**At2g47380, Probable cytochrome c oxidase subunit 5C-1 in Arabidopsis thaliana**

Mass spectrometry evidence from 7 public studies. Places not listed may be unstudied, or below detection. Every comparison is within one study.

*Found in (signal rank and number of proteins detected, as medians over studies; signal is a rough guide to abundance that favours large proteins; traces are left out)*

leaf: #1300 of 3200 (3 studies, 1100 to 1600)
whole plant: #2500 of 7700 (2 studies, 1700 to 3400)

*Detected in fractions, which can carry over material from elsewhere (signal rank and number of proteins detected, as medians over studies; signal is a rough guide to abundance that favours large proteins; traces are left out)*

root, plasma membrane: #710 of 4800 (1 study)

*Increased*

leaves of 28-day-old Arabidopsis thaliana plants; pNHP1 line vs wild type: 1.6x (n=3)